Tbl1xr1 – F-box-like/WD repeat-containing protein TBL1XR1, Rattus norvegicus [D3ZNF4]

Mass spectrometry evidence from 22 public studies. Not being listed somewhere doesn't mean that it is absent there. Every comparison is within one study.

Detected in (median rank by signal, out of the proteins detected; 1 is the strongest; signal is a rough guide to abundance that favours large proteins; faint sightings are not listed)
* thymus	rank 1300 of 3800 (1 study)
* NR8383 cells	rank 1800 of 6000 (1 study)
* oligodendrocyte precursor cells	rank 1900 of 3400 (1 study)
* spermatocytes	rank 2200 of 4300 (1 study)
* cardiomyocytes	rank 2400 of 5500 (1 study)
* R28 cells	rank 2100 of 4200 (1 study)
* bone marrow mesenchymal stromal cells	rank 2800 of 7300 (1 study)
* spermatids	rank 2200 of 4200 (1 study)
* hippocampus	rank 3500 of 8000 (3 studies, 3000 to 4800)
* neurointermediate lobe of pituitary	rank 3600 of 7300 (2 studies, 3500 to 3700)
* medial prefrontal cortex	rank 3100 of 4500 (1 study)
* heart	rank 3500 of 5500 (2 studies, 3000 to 4000)
* liver	rank 3700 of 5600 (2 studies, 2800 to 4500)
* nucleus accumbens	rank 3800 of 5900 (2 studies, 2800 to 4900)
* cultured neuronal cells	rank 4200 of 6300 (1 study)
* frontal cortex	rank 4600 of 6700 (1 study)
* heart primordium	rank 4900 of 7200 (1 study)
* primitive heart tube	rank 5000 of 7100 (1 study)

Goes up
* Tbx18 transduction vs GFP transduction, in neonatal rat ventricular myocytes in culture: 1.4-fold (n=5)